## CFH, Uncharacterized protein in Gallus gallus

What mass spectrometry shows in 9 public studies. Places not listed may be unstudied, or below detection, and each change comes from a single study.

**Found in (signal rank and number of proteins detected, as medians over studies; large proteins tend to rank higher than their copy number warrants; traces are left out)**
blood plasma  no. 40 of 410 (2 studies, 39 to 42)
egg yolk  no. 28 of 58 (1 study)
liver  no. 2000 of 5300 (1 study)
bursa of Fabricius (Gallus gallus with Reticuloendotheliosis virus)  no. 2200 of 5600 (1 study)
midbrain  no. 3600 of 5800 (1 study)

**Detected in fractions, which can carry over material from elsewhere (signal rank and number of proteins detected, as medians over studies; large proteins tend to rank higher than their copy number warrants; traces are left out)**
egg yolk, extracellular vesicles  no. 22 of 490 (1 study)

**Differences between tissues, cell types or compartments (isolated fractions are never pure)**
migrasomes (collagen) vs cell body, in Gallus gallus embryo cells: 2.9× higher (n=3)

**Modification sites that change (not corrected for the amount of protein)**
S713 phosphorylation (E1C7P4): 4 h incubation at 37.8 °C vs diapause, in chicken embryos (blastoderm): 1.3× lower (n=3)